KIF3B (Kinesin-like protein) in Gallus gallus

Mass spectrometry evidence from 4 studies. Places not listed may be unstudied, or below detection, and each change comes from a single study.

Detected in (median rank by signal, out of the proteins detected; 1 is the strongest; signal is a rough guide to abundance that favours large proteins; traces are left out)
DT40 cells | #1700 of 6100 (1 study)
brain | #1800 of 6300 (1 study)
bursa of Fabricius (Gallus gallus with Reticuloendotheliosis virus) | #2900 of 5600 (1 study)
chondrogenic micromass culture | #3400 of 5900 (1 study)

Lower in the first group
day 15 vs day 1 of chondrogenic culture [chondrogenic micromass cultures from chicken embryonic limb bud chondroprogenitor cells]: 1.6x (n=3)